LOC100499735 (Prefoldin subunit 1), Glycine max

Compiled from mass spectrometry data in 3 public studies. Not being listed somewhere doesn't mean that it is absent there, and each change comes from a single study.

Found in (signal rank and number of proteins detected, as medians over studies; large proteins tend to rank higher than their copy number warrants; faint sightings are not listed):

• seed: rank 660 of 3500 (1 study)
• radicle: rank 930 of 3100 (1 study)
• leaf: rank 1300 of 1900 (1 study)